Whole-cell proteome of human Mel624 melanoma cells carrying a scrambled control shRNA (rows 1–252 of 7074)

Mel624 is a human melanoma cell line. These cells carry a non-targeting (scrambled) shRNA and serve as the control in experiments knocking down RPL23, the large ribosomal subunit protein uL14, which was studied for its effect on antigen processing and HLA class I peptide presentation. Whole cells were lysed in boiling guanidine, digested with trypsin and analysed by data-independent acquisition mass spectrometry.

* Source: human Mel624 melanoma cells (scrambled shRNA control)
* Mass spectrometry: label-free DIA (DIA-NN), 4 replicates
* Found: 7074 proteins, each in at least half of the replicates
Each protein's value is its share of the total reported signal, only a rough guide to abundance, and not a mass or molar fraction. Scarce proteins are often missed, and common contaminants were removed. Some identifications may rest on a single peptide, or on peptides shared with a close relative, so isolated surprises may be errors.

Histone H2B type 1-D (H2BC5/H2BC26/H2BC14/…) [P58876]: 7%; Histone H2AX (H2AX/H2AC21) [P16104]: 6.6%; Histone H3.3 (H3-3A/H3-7) [P84243]: 5.1%; Histone H4 (H4C1) [P62805]: 4.8%; Actin, cytoplasmic 1 (ACTB) [P60709]: 2.2%; Vimentin (VIM) [P08670]: 2.1%; Histone H1.4 (H1-4/H1-3/H1-2) [P10412]: 1.2%; Heterogeneous nuclear ribonucleoproteins A2/B1 (HNRNPA2B1) [P22626]: 1.1%; Histone H1.5 (H1-5) [P16401]: 0.67%; Peptidyl-prolyl cis-trans isomerase B (PPIB) [P23284]: 0.66%; Protein disulfide-isomerase A3 (PDIA3) [P30101]: 0.65%; 10 kDa heat shock protein, mitochondrial (HSPE1) [P61604]: 0.63%; Nucleophosmin (NPM1) [P06748]: 0.6%; ADP/ATP translocase 2 (SLC25A5/SLC25A4/SLC25A6) [P05141]: 0.55%; Peptidyl-prolyl cis-trans isomerase A (PPIA/PPIAL4A) [P62937]: 0.46%.
Endoplasmic reticulum chaperone BiP (HSPA5) [P11021]: 0.42%; 60 kDa heat shock protein, mitochondrial (HSPD1) [P10809]: 0.41%; Pyruvate kinase PKM (PKM) [P14618]: 0.4%; Heterogeneous nuclear ribonucleoprotein A1 (HNRNPA1) [P09651]: 0.39%; Endoplasmin (HSP90B1) [P14625]: 0.37%; ATP synthase F(1) complex subunit alpha, mitochondrial (ATP5F1A) [P25705]: 0.37%; ATP synthase F(1) complex subunit beta, mitochondrial (ATP5F1B) [P06576]: 0.37%; Heterogeneous nuclear ribonucleoprotein U (HNRNPU) [Q00839]: 0.37%; Histone H2A.Z (H2AZ1/H2AZ2) [P0C0S5]: 0.35%; Splicing factor, proline- and glutamine-rich (SFPQ/NONO) [P23246]: 0.33%; Malate dehydrogenase, mitochondrial (MDH2) [P40926]: 0.33%; Histone H2A type 2-B (H2AC21) [Q8IUE6]: 0.33%; Heterogeneous nuclear ribonucleoproteins C1/C2 (HNRNPC) [P07910]: 0.32%; Elongation factor Tu, mitochondrial (TUFM) [P49411]: 0.31%; Stress-70 protein, mitochondrial (HSPA9) [P38646]: 0.3%.
Calumenin (CALU) [O43852]: 0.27%; Prohibitin 1 (PHB1) [P35232]: 0.26%; Calreticulin (CALR) [P27797]: 0.25%; Amino acid transporter heavy chain SLC3A2 (SLC3A2) [P08195]: 0.25%; Nucleolin (NCL) [P19338]: 0.24%; Tubulin alpha-1C chain (TUBA1C/TUBA8) [Q9BQE3]: 0.24%; Prelamin-A/C (LMNA) [P02545]: 0.24%; Solute carrier family 25 member 3 (SLC25A3) [Q00325]: 0.24%; Transmembrane glycoprotein NMB (GPNMB) [Q14956]: 0.23%; Heterogeneous nuclear ribonucleoprotein D-like (HNRNPDL/HNRNPAB) [O14979]: 0.23%; Macrophage migration inhibitory factor (MIF) [P14174]: 0.23%; Heat shock cognate 71 kDa protein (HSPA8) [P11142]: 0.22%; Heat shock protein HSP 90-beta (HSP90AB1) [P08238]: 0.22%; Tubulin beta chain (TUBB/TUBB3/TUBB2A/…) [P07437]: 0.21%; Large ribosomal subunit protein uL15 (RPL27A) [P46776]: 0.2%.
Alpha-enolase (ENO1) [P06733]: 0.2%; Ras-related protein Rab-7a (RAB7A) [P51149]: 0.2%; Neutral alpha-glucosidase AB (GANAB) [Q14697]: 0.2%; Cytochrome c oxidase subunit 5B, mitochondrial (COX5B) [P10606]: 0.2%; Large ribosomal subunit protein eL22 (RPL22) [P35268]: 0.19%; Protein disulfide-isomerase (P4HB) [P07237]: 0.19%; Heterogeneous nuclear ribonucleoprotein D0 (HNRNPD) [Q14103]: 0.19%; Heterogeneous nuclear ribonucleoprotein R (HNRNPR/SYNCRIP) [O43390]: 0.19%; Sodium/potassium-transporting ATPase subunit alpha-1 (ATP1A1/ATP1A3) [P05023]: 0.19%; Prosaposin (PSAP) [P07602]: 0.19%; Heterogeneous nuclear ribonucleoprotein K (HNRNPK) [P61978]: 0.19%; Glucosidase 2 subunit beta (PRKCSH) [P14314]: 0.18%; Calnexin (CANX) [P27824]: 0.18%; Xaa-Pro aminopeptidase 3 (XPNPEP3) [Q9NQH7]: 0.18%; Ras-related protein Rab-3D (RAB3D/RAB3A/RAB4A/…) [O95716]: 0.18%.
14-3-3 protein theta (YWHAQ/YWHAB/SFN/…) [P27348]: 0.18%; Heterogeneous nuclear ribonucleoprotein M (HNRNPM) [P52272]: 0.17%; Heat shock protein HSP 90-alpha (HSP90AA1/HSP90AB1) [P07900]: 0.17%; Protein disulfide-isomerase A6 (PDIA6) [Q15084]: 0.16%; Protein disulfide-isomerase A4 (PDIA4) [P13667]: 0.16%; Putative small nuclear ribonucleoprotein G-like protein 15 (SNRPGP15/SNRPG) [A8MWD9]: 0.16%; Large ribosomal subunit protein eL13 (RPL13) [P26373]: 0.16%; Non-selective voltage-gated ion channel VDAC2 (VDAC2) [P45880]: 0.16%; Fructose-bisphosphate aldolase A (ALDOA) [P04075]: 0.15%; Large ribosomal subunit protein uL11 (RPL12) [P30050]: 0.15%; Galectin-3 (LGALS3) [P17931]: 0.15%; Annexin A5 (ANXA5) [P08758]: 0.15%; Serine/arginine-rich splicing factor 4 (SRSF4/SRSF5/SRSF6) [Q08170]: 0.14%; Barrier-to-autointegration factor (BANF1) [O75531]: 0.14%; DNA-directed RNA polymerase III subunit RPC1 (POLR3A) [O14802]: 0.14%.
Thioredoxin domain-containing protein 5 (TXNDC5) [Q8NBS9]: 0.14%; Nucleoside diphosphate kinase A (NME1/NME2) [P15531]: 0.14%; Cofilin-1 (CFL1/DSTN/CFL2) [P23528]: 0.14%; Large neutral amino acids transporter small subunit 1 (SLC7A5) [Q01650]: 0.14%; Large ribosomal subunit protein eL6 (RPL6) [Q02878]: 0.13%; RNA-binding motif protein, X chromosome (RBMX/RBMXL1) [P38159]: 0.13%; Annexin A2 (ANXA2) [P07355]: 0.13%; Heterogeneous nuclear ribonucleoprotein H (HNRNPH1/HNRNPF/HNRNPH2) [P31943]: 0.13%; Non-selective voltage-gated ion channel VDAC1 (VDAC1) [P21796]: 0.13%; Ubiquitin-ribosomal protein eS31 fusion protein (RPS27A/UBA52) [P62979]: 0.13%; Proteolipid protein 2 (PLP2) [Q04941]: 0.13%; Non-POU domain-containing octamer-binding protein (NONO) [Q15233]: 0.13%; Leucine-rich repeat-containing protein 59 (LRRC59) [Q96AG4]: 0.13%; Calmodulin-1 (CALM1/CALM2/CALM3) [P0DP23]: 0.13%; High mobility group protein HMG-I/HMG-Y (HMGA1) [P17096]: 0.13%.
Peroxiredoxin-1 (PRDX1/PRDX4) [Q06830]: 0.13%; Serine/arginine-rich splicing factor 3 (SRSF3) [P84103]: 0.13%; Single-stranded DNA-binding protein, mitochondrial (SSBP1) [Q04837]: 0.13%; Thioredoxin-dependent peroxide reductase, mitochondrial (PRDX3) [P30048]: 0.12%; Glyceraldehyde-3-phosphate dehydrogenase (GAPDH) [P04406]: 0.12%; Small ribosomal subunit protein uS12 (RPS23) [P62266]: 0.12%; Large ribosomal subunit protein uL2 (RPL8) [P62917]: 0.12%; Peroxiredoxin-5, mitochondrial (PRDX5) [P30044]: 0.12%; Prohibitin-2 (PHB2) [Q99623]: 0.12%; L-lactate dehydrogenase A chain (LDHA) [P00338]: 0.12%; Tubulin beta-4A chain (TUBB4A/TUBB/TUBB4B/…) [P04350]: 0.12%; Adenylate kinase 2, mitochondrial (AK2) [P54819]: 0.12%; Tropomyosin alpha-3 chain (TPM3/TPM1/TPM4) [P06753]: 0.12%; Cytochrome c oxidase subunit 2 (MT-CO2) [P00403]: 0.12%; Small ribosomal subunit protein eS26 (RPS26) [P62854]: 0.12%.
ATP-dependent RNA helicase DDX3X (DDX3X/DDX3Y/DDX5/…) [O00571]: 0.11%; Small ribosomal subunit protein eS25 (RPS25) [P62851]: 0.11%; Small ribosomal subunit protein uS11 (RPS14) [P62263]: 0.11%; Large ribosomal subunit protein eL18 (RPL18) [Q07020]: 0.11%; Cytochrome c oxidase subunit 4 isoform 1, mitochondrial (COX4I1) [P13073]: 0.11%; Small ribosomal subunit protein eS8 (RPS8) [P62241]: 0.11%; Histone H2B type 3-B (H2BC26) [Q8N257]: 0.11%; Synaptic vesicle membrane protein VAT-1 homolog (VAT1) [Q99536]: 0.11%; Putative nucleoside diphosphate kinase (NME2P1/NME1/NME2) [O60361]: 0.11%; Large ribosomal subunit protein uL4 (RPL4) [P36578]: 0.11%; Interleukin enhancer-binding factor 3 (ILF3) [Q12906]: 0.11%; Small nuclear ribonucleoprotein Sm D2 (SNRPD2) [P62316]: 0.11%; Ras-related protein Rab-27A (RAB27A) [P51159]: 0.11%; Serine hydroxymethyltransferase, mitochondrial (SHMT2) [P34897]: 0.11%; Small nuclear ribonucleoprotein-associated proteins B and B' (SNRPB) [P14678]: 0.1%.
Large ribosomal subunit protein eL31 (RPL31) [P62899]: 0.1%; Large ribosomal subunit protein eL15 (RPL15) [P61313]: 0.1%; ATP synthase F(1) complex subunit delta, mitochondrial (ATP5F1D) [P30049]: 0.1%; Small ribosomal subunit protein uS15 (RPS13) [P62277]: 0.1%; Heterogeneous nuclear ribonucleoprotein L (HNRNPL) [P14866]: 0.1%; Large ribosomal subunit protein eL27 (RPL27) [P61353]: 0.099%; Voltage-gated monoatomic cation channel TMEM109 (TMEM109) [Q9BVC6]: 0.099%; Large ribosomal subunit protein uL3 (RPL3) [P39023]: 0.099%; Small ribosomal subunit protein eS6 (RPS6) [P62753]: 0.099%; Serine/arginine-rich splicing factor 2 (SRSF2/SRSF8) [Q01130]: 0.099%; Small ribosomal subunit protein uS13 (RPS18) [P62269]: 0.098%; rRNA 2'-O-methyltransferase fibrillarin (FBL) [P22087]: 0.095%; Rab-like protein 3 (RABL3) [Q5HYI8]: 0.095%; Large ribosomal subunit protein eL8 (RPL7A) [P62424]: 0.095%; Large ribosomal subunit protein eL14 (RPL14) [P50914]: 0.094%.
14-3-3 protein zeta/delta (YWHAZ) [P63104]: 0.093%; Large ribosomal subunit protein uL13 (RPL13A) [P40429]: 0.093%; ATP synthase peripheral stalk subunit OSCP, mitochondrial (ATP5PO) [P48047]: 0.093%; Lysosome-associated membrane glycoprotein 1 (LAMP1) [P11279]: 0.093%; Elongation factor 2 (EEF2/EFTUD2) [P13639]: 0.093%; Protein RRP5 homolog (PDCD11) [Q14690]: 0.091%; Dolichyl-diphosphooligosaccharide--protein glycosyltransferase subunit 1 (RPN1) [P04843]: 0.091%; Trifunctional enzyme subunit beta, mitochondrial (HADHB) [P55084]: 0.091%; Serine/arginine-rich splicing factor 1 (SRSF1) [Q07955]: 0.091%; Poly(rC)-binding protein 3 (PCBP3/PCBP1/PCBP2) [P57721]: 0.09%; Core histone macro-H2A.1 (MACROH2A1/MACROH2A2) [O75367]: 0.089%; Small ribosomal subunit protein uS2 (RPSA) [P08865]: 0.088%; ATP synthase F(0) complex subunit e, mitochondrial (ATP5ME) [P56385]: 0.087%; ATP-dependent RNA helicase A (DHX9) [Q08211]: 0.087%; Chromobox protein homolog 1 (CBX1) [P83916]: 0.087%.
Electron transfer flavoprotein subunit beta (ETFB) [P38117]: 0.087%; Ribosomal L1 domain-containing protein 1 (RSL1D1) [O76021]: 0.085%; Leucine-rich PPR motif-containing protein, mitochondrial (LRPPRC) [P42704]: 0.085%; Melanoma antigen recognized by T-cells 1 (MLANA) [Q16655]: 0.084%; Large ribosomal subunit protein uL23 (RPL23A) [P62750]: 0.084%; Cathepsin D (CTSD) [P07339]: 0.084%; Large ribosomal subunit protein eL33 (RPL35A) [P18077]: 0.084%; Heterogeneous nuclear ribonucleoprotein A3 (HNRNPA3) [P51991]: 0.083%; Lamin-B1 (LMNB1/LMNB2) [P20700]: 0.081%; ATP synthase peripheral stalk subunit d, mitochondrial (ATP5PD) [O75947]: 0.081%; Poly(rC)-binding protein 1 (PCBP1) [Q15365]: 0.081%; Large ribosomal subunit protein uL30 (RPL7) [P18124]: 0.081%; Galectin-1 (LGALS1) [P09382]: 0.08%; Ras-related protein Rab-28 (RAB28) [P51157]: 0.079%; Eukaryotic translation initiation factor 5A-1 (EIF5A) [P63241]: 0.079%.
Electron transfer flavoprotein subunit alpha, mitochondrial (ETFA) [P13804]: 0.078%; Ras-related protein Rab-13 (RAB13/RAB15/RAB8A/…) [P51153]: 0.078%; Cytochrome c oxidase subunit 6C (COX6C) [P09669]: 0.078%; Small ribosomal subunit protein eS7 (RPS7) [P62081]: 0.077%; Ras-related protein Rab-11A (RAB11A/RAB11B) [P62491]: 0.077%; Exosome RNA helicase MTR4 (MTREX) [P42285]: 0.077%; Large ribosomal subunit protein eL34 (RPL34) [P49207]: 0.077%; Stress-induced-phosphoprotein 1 (STIP1) [P31948]: 0.076%; Large ribosomal subunit protein uL1 (RPL10A) [P62906]: 0.076%; Small ribosomal subunit protein eS28 (RPS28) [P62857]: 0.076%; Histone H2A type 1-B/E (H2AC4/H2AC25/H2AC6) [P04908]: 0.076%; Small ribosomal subunit protein uS10 (RPS20) [P60866]: 0.076%; Large ribosomal subunit protein uL5 (RPL11) [P62913]: 0.075%; NHP2-like protein 1 (SNU13) [P55769]: 0.075%; Large ribosomal subunit protein uL14 (RPL23) [P62829]: 0.075%.
Small ribosomal subunit protein uS3 (RPS3) [P23396]: 0.075%; Ras-related protein Rab-1A (RAB1A) [P62820]: 0.074%; Serine/arginine-rich splicing factor 7 (SRSF7) [Q16629]: 0.074%; Cytochrome c (CYCS) [P99999]: 0.074%; Peptidyl-prolyl cis-trans isomerase FKBP2 (FKBP2) [P26885]: 0.074%; Syntaxin-7 (STX7) [O15400]: 0.074%; L-dopachrome tautomerase (DCT) [P40126]: 0.074%; Large ribosomal subunit protein eL30 (RPL30) [P62888]: 0.074%; Guanine nucleotide-binding protein subunit alpha-13 (GNA13) [Q14344]: 0.072%; Dolichyl-diphosphooligosaccharide--protein glycosyltransferase 48 kDa subunit (DDOST) [P39656]: 0.072%; Large ribosomal subunit protein eL29 (RPL29) [P47914]: 0.072%; ATP synthase F(1) complex subunit epsilon, mitochondrial (ATP5F1E/ATP5F1EP2) [P56381]: 0.071%; Large ribosomal subunit protein uL24 (RPL26/RPL26L1) [P61254]: 0.071%; Malate dehydrogenase, cytoplasmic (MDH1) [P40925]: 0.071%; Staphylococcal nuclease domain-containing protein 1 (SND1) [Q7KZF4]: 0.07%.
Small ribosomal subunit protein eS1 (RPS3A) [P61247]: 0.07%; Small ribosomal subunit protein uS5 (RPS2) [P15880]: 0.07%; Aspartate aminotransferase, mitochondrial (GOT2) [P00505]: 0.069%; Citrate synthase, mitochondrial (CS) [O75390]: 0.069%; Transformer-2 protein homolog beta (TRA2B) [P62995]: 0.069%; RNA-binding protein FUS (FUS/TAF15) [P35637]: 0.068%; Trifunctional enzyme subunit alpha, mitochondrial (HADHA) [P40939]: 0.068%; Splicing factor U2AF 35 kDa subunit (U2AF1) [Q01081]: 0.068%; Mitochondrial-processing peptidase subunit beta (PMPCB/UQCRC1) [O75439]: 0.067%; Cytochrome c oxidase subunit 7A2, mitochondrial (COX7A2) [P14406]: 0.067%; Isocitrate dehydrogenase [NAD] subunit alpha, mitochondrial (IDH3A) [P50213]: 0.067%; Dihydrolipoyl dehydrogenase, mitochondrial (DLD) [P09622]: 0.065%; Cathepsin B (CTSB) [P07858]: 0.065%; Probable ATP-dependent RNA helicase DDX5 (DDX5/DDX17) [P17844]: 0.064%; Fatty acid CoA ligase Acsl3 (ACSL3) [O95573]: 0.064%.
Basigin (BSG) [P35613]: 0.064%; Peroxiredoxin-2 (PRDX2/PRDX1) [P32119]: 0.064%; ATP synthase F(1) complex subunit gamma, mitochondrial (ATP5F1C) [P36542]: 0.063%; Triosephosphate isomerase (TPI1) [P60174]: 0.063%; Small ribosomal subunit protein uS8 (RPS15A) [P62244]: 0.063%; Hypoxia up-regulated protein 1 (HYOU1) [Q9Y4L1]: 0.063%; Y-box-binding protein 1 (YBX1) [P67809]: 0.063%; ATP-dependent RNA helicase DDX39A (DDX39A/DDX39B) [O00148]: 0.063%; Nestin (NES) [P48681]: 0.062%; L-lactate dehydrogenase B chain (LDHB) [P07195]: 0.062%; Coiled-coil-helix-coiled-coil-helix domain-containing protein 2 (CHCHD2) [Q9Y6H1]: 0.062%; Cytochrome c oxidase copper chaperone (COX17) [Q14061]: 0.062%; U1 small nuclear ribonucleoprotein 70 kDa (SNRNP70) [P08621]: 0.062%; Rho-related GTP-binding protein RhoC (RHOC/RHOA) [P08134]: 0.062%; Small ribosomal subunit protein eS21 (RPS21) [P63220]: 0.062%.
Small ribosomal subunit protein uS17 (RPS11) [P62280]: 0.062%; KH domain-containing, RNA-binding, signal transduction-associated protein 3 (KHDRBS3/KHDRBS1) [O75525]: 0.061%; Alpha-actinin-4 (ACTN4/ACTN1) [O43707]: 0.061%; Ras-related protein Rab-1B (RAB1B) [Q9H0U4]: 0.061%; Heat shock protein 75 kDa, mitochondrial (TRAP1) [Q12931]: 0.06%; Bcl-2-associated transcription factor 1 (BCLAF1) [Q9NYF8]: 0.06%; Heat shock 70 kDa protein 1A (HSPA1A/HSPA1B) [P0DMV8]: 0.06%; Large ribosomal subunit protein uL22 (RPL17) [P18621]: 0.06%; RNA-binding protein Raly (RALY) [Q9UKM9]: 0.06%; Polypyrimidine tract-binding protein 3 (PTBP3/PTBP1) [O95758]: 0.06%; Polyadenylate-binding protein 1 (PABPC1) [P11940]: 0.06%; Heterogeneous nuclear ribonucleoprotein Q (SYNCRIP) [O60506]: 0.06%; ATP-binding cassette sub-family B member 6 (ABCB6) [Q9NP58]: 0.059%; Heterogeneous nuclear ribonucleoprotein H3 (HNRNPH3/HNRNPH1/HNRNPH2) [P31942]: 0.059%; Serine/arginine-rich splicing factor 9 (SRSF9) [Q13242]: 0.058%.
Large ribosomal subunit protein eL28 (RPL28) [P46779]: 0.058%; Small ribosomal subunit protein eS19 (RPS19) [P39019]: 0.058%; Small ribosomal subunit protein eS27 (RPS27/RPS27L) [P42677]: 0.057%; Large ribosomal subunit protein uL16 (RPL10) [P27635]: 0.057%; Histone deacetylase complex subunit SAP18 (SAP18) [O00422]: 0.057%; Growth/differentiation factor 15 (GDF15) [Q99988]: 0.057%; Septin-11 (SEPTIN11) [Q9NVA2]: 0.056%; KH domain-containing, RNA-binding, signal transduction-associated protein 1 (KHDRBS1) [Q07666]: 0.056%; Ras-related protein Rab-5A (RAB5A/RAB5C/RAB5B) [P20339]: 0.056%; ATP synthase F(0) complex subunit g, mitochondrial (ATP5MG) [O75964]: 0.056%; Large ribosomal subunit protein bL12m (MRPL12) [P52815]: 0.055%; Ras GTPase-activating protein-binding protein 1 (G3BP1) [Q13283]: 0.055%.

Core histones lead the list, followed by actin, vimentin and abundant ER chaperones such as PPIB, PDIA3, calreticulin and BiP, consistent with a whole-cell lysate from a mesenchymal-like tumour line. The melanocytic glycoprotein GPNMB ranks fairly high, and the cancer-testis antigen MAGEB1 is detected at low level, both typical of melanoma.